Protein content of dispersed pancreatic islet cells from adult male Wistar rats (1 to 212 of 7023)

Pancreatic islets were isolated from 12-week-old male Wistar rats, dispersed into single cells and cultured for 72 hours after transfection with either a control antisense oligonucleotide or one that blocks mt-tRF-LeuTAA, a small RNA fragment cut from a mitochondrially encoded leucine tRNA. Both conditions are combined here to describe the islet cell proteome as a whole. Islets are mainly insulin-secreting beta cells alongside glucagon-secreting alpha cells and other endocrine cell types.

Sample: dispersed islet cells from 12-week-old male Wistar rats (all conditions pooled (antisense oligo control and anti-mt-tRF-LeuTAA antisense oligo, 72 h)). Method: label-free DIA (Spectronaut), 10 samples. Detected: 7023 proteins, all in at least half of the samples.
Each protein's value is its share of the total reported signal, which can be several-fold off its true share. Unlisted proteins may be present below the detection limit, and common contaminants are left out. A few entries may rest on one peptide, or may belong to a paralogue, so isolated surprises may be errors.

- Gcg [G3V6P5] [1.4%]
- Pdia3 [P11598] [1.3%]
- Hspa5 [P06761] [1.2%]
- Pkm [P11980] [1.2%]
- Hsp90b1 [Q66HD0] [1.2%]
- P4hb [P04785] [1%]
- Hspa8 [P63018] [0.95%]
- Atp5f1b [P10719] [0.81%]
- Tubb4b [G3V7C6] [0.78%]
- Atp5f1a [P15999] [0.64%]
- Scg2 [P10362] [0.63%]
- Eef1a1 [P62630] [0.59%]
- Acly [G3V888] [0.59%]
- Hyou1 [Q6P136] [0.57%]
- Eno1 [P04764] [0.56%]
- Tuba1b [Q6P9V9] [0.56%]
- Cpe [P15087] [0.56%]
- Mdh1 [O88989] [0.53%]
- Calr [P18418] [0.52%]
- Hsp90ab1 [P34058] [0.48%]
- Actb [P60711] [0.46%]
- Mdh2 [P04636] [0.45%]
- Gapdh [P04797] [0.44%]
- Aco2 [Q9ER34] [0.43%]
- H2aj/H2ac25 [A9UMV8] [0.43%]
- Vcp [P46462] [0.37%]
- Hadh [Q9WVK7] [0.37%]
- Dync1h1 [M0R9X8] [0.37%]
- Aldoa [P05065] [0.36%]
- Krt18 [Q5BJY9] [0.35%]
- Eef2 [P05197] [0.35%]
- Actn1 [Q9Z1P2] [0.33%]
- Sod1 [P07632] [0.32%]
- Cltc [P11442] [0.32%]
- Hspa9 [P48721] [0.32%]
- Ppia [P10111] [0.32%]
- Hspd1 [P63039] [0.31%]
- Pdia6 [Q63081] [0.3%]
- LOC102549061 [A0A0G2JXE0] [0.3%]
- Nme2 [P19804] [0.29%]
- Myh9 [G3V6P7] [0.28%]
- Krt8 [Q10758] [0.28%]
- Slc25a5 [Q09073] [0.27%]
- Hnrnpa2b1 [F1LNF1] [0.27%]
- H4c2 [P62804] [0.27%]
- Dpysl2 [P47942] [0.27%]
- Lmna [G3V8L3] [0.26%]
- Erp29 [P52555] [0.26%]
- Mif [P30904] [0.25%]
- Sod2 [P07895] [0.25%]
- Vim [P31000] [0.25%]
- Clu [P05371] [0.25%]
- Ins1 [P01322] [0.25%]
- Rpn1 [Q6P7A7] [0.24%]
- Nucb2 [Q9JI85] [0.24%]
- Krt7 [G3V712] [0.24%]
- Atp2a3 [D3ZHJ6] [0.23%]
- Psap [P10960] [0.22%]
- Prdx1 [Q63716] [0.22%]
- Uba1 [Q5U300] [0.22%]
- Pgam1 [P25113] [0.22%]
- Uchl1 [Q00981] [0.22%]
- Pck2 [F1LQJ7] [0.21%]
- Calm1/Calm2/Calm3 [P0DP29] [0.21%]
- Pcsk1n [Q9QXU9] [0.2%]
- Idh2 [P56574] [0.2%]
- Copa [G3V6T1] [0.2%]
- Glud1 [P10860] [0.2%]
- Vdac1 [Q9Z2L0] [0.19%]
- Mvp [A0A140TAE0] [0.19%]
- Lman2 [B0BNG3] [0.19%]
- Pcsk2 [P28841] [0.19%]
- Uggt1 [Q9JLA3] [0.19%]
- Tpi1 [P48500] [0.18%]
- Anxa5 [P14668] [0.18%]
- Trh [P01150] [0.18%]
- H1-4 [P15865] [0.18%]
- Hnrnpu [Q6IMY8] [0.18%]
- Pc [P52873] [0.18%]
- Krt19 [Q63279] [0.18%]
- Pgk1 [P16617] [0.17%]
- Tagln2 [Q5XFX0] [0.17%]
- Cfl1 [P45592] [0.17%]
- Atp6v1a [D4A133] [0.17%]
- Ppib [P24368] [0.17%]
- Lman1 [Q62902] [0.17%]
- Hsp90aa1 [P82995] [0.17%]
- Ero1b [A0A0G2KAP1] [0.17%]
- Ganab [D3ZAN3] [0.17%]
- Got2 [P00507] [0.16%]
- Eef1g [Q68FR6] [0.16%]
- Atp1a1 [P06685] [0.16%]
- Prdx2 [A0A0G2JSH9] [0.16%]
- Pdia4 [P38659] [0.16%]
- Flnb [A0A0G2JXT8] [0.16%]
- Sptan1 [P16086] [0.16%]
- Rps9 [P29314] [0.16%]
- Hadhb [Q60587] [0.16%]
- Fam151a [Q642A7] [0.15%]
- Chgb [O35314] [0.15%]
- Maob [P19643] [0.15%]
- Rps25 [P62853] [0.15%]
- Rrbp1 [F1M853] [0.15%]
- Pcsk1 [P28840] [0.15%]
- Canx [P35565] [0.15%]
- Ywhaz [P63102] [0.15%]
- Pam [P14925] [0.15%]
- Ppy [P06303] [0.15%]
- Scgn [F1LN07] [0.15%]
- Prkcsh [B1WC34] [0.15%]
- Pgrmc1 [P70580] [0.15%]
- Snd1 [Q66X93] [0.15%]
- Ctsb [Q6IN22] [0.15%]
- Lgals3 [P08699] [0.15%]
- Hspe1 [P26772] [0.15%]
- Atp5po [Q06647] [0.15%]
- Pyy [P10631] [0.15%]
- Abat [P50554] [0.14%]
- Rpl4 [Q6P3V9] [0.14%]
- Atp6v1b2 [P62815] [0.14%]
- Iqgap1 [G3V7Q7] [0.14%]
- Tkt [P50137] [0.14%]
- Rplp2 [P02401] [0.14%]
- Rpsa [P38983] [0.14%]
- Hnrnpa3 [Q6URK4] [0.14%]
- Myh11 [A0A0G2K6S9] [0.14%]
- Hadha [Q64428] [0.14%]
- Cs [G3V936] [0.14%]
- Copg1 [Q4AEF8] [0.14%]
- Sptbn1 [G3V6S0] [0.13%]
- Gaa [Q6P7A9] [0.13%]
- Hba1 [P01946] [0.13%]
- Scg3 [F1M7L6] [0.13%]
- Erp44 [Q5VLR5] [0.13%]
- Actn4 [Q9QXQ0] [0.13%]
- Rab7a [P09527] [0.13%]
- Rps18 [P62271] [0.13%]
- Phb1 [P67779] [0.13%]
- Gdi2 [P50399] [0.13%]
- Myl6 [A0A0G2K6J5] [0.13%]
- Pfn1 [P62963] [0.12%]
- Pebp1 [P31044] [0.12%]
- Rpl7 [B0K031] [0.12%]
- Hnrnpk [P61980] [0.12%]
- Ddt [P80254] [0.12%]
- Ywhab [P35213] [0.12%]
- Rps27a [P62982] [0.12%]
- Uso1 [P41542] [0.12%]
- Hnrnph1 [A0A0G2JTG7] [0.12%]
- Ddost [Q641Y0] [0.12%]
- Anxa6 [Q6IMZ3] [0.12%]
- Yars1 [Q4KM49] [0.12%]
- Vat1 [Q3MIE4] [0.12%]
- Rps12 [Q6PDW1] [0.12%]
- Myh10 [G3V9Y1] [0.12%]
- Ins2 [P01323] [0.12%]
- Ywhag [P61983] [0.12%]
- Cbr1 [P47727] [0.12%]
- Slc25a4 [Q05962] [0.12%]
- Ncl [P13383] [0.12%]
- Cct3 [Q6P502] [0.11%]
- Gpi [Q6P6V0] [0.11%]
- Rack1 [P63245] [0.11%]
- Rpl6 [P21533] [0.11%]
- Rplp0 [P19945] [0.11%]
- Rab1A [Q6NYB7] [0.11%]
- Eno2 [P07323] [0.11%]
- Rps3 [P62909] [0.11%]
- Rps3a [P49242] [0.11%]
- Got1 [P13221] [0.11%]
- Dnpep [Q4V8H5] [0.11%]
- Sec31a [Q9Z2Q1] [0.11%]
- Rpn2 [P25235] [0.11%]
- Ahcy [P10760] [0.11%]
- Rps19 [P17074] [0.11%]
- Eef1d [Q68FR9] [0.11%]
- Hnrnpl [F1LQ48] [0.11%]
- Plec [Q6S3A5] [0.11%]
- Hspa2 [P14659] [0.11%]
- Rps4x [P62703] [0.11%]
- Iapp [P12969] [0.1%]
- Psme1 [Q6P9V7] [0.1%]
- Slc25a3 [G3V741] [0.1%]
- Flna [C0JPT7] [0.1%]
- Tubb5 [P69897] [0.1%]
- Tmed9 [Q5I0E7] [0.1%]
- Atp2a2 [P11507] [0.1%]
- Copb2 [O35142] [0.1%]
- Wdr1 [Q5RKI0] [0.1%]
- Tln1 [G3V852] [0.1%]
- Pabpc1 [Q9EPH8] [0.1%]
- Rpl27a [P18445] [0.1%]
- Rab11b [O35509] [0.1%]
- Srsf1 [D4A9L2] [0.099%]
- Nucb1 [Q63083] [0.099%]
- Stip1 [O35814] [0.099%]
- Acat1 [P17764] [0.098%]
- Immt [A0A0G2JVH4] [0.097%]
- Atic [O35567] [0.097%]
- Cand1 [P97536] [0.096%]
- Prdx5 [Q9R063] [0.095%]
- Ogdh [Q5XI78] [0.095%]
- Eprs [A0A0G2JZI2] [0.094%]
- Gars1 [Q5I0G4] [0.094%]
- LOC103692171 [A0A0G2K8S6] [0.093%]
- Hspa4 [O88600] [0.093%]
- Eif3a [Q1JU68] [0.092%]
- Tmed10 [Q63584] [0.092%]
- Hnrnpm [F1LV13] [0.092%]
- Aldh18a1 [D3ZIE9] [0.091%]
- Gdi1 [P50398] [0.091%]
- Prdx3 [G3V7I0] [0.09%]

Glucagon ranks first, and secretory-granule proteins such as secretogranin-2 and carboxypeptidase E rank high, as expected for endocrine cells that package peptide hormones. Endoplasmic reticulum folding machinery, including protein disulfide-isomerases, BiP, endoplasmin and calreticulin, is prominent, consistent with a heavy secretory load, together with glycolytic, TCA cycle and ATP synthase enzymes. The ten samples come from the islets of only five rats, so they are not ten independent animals.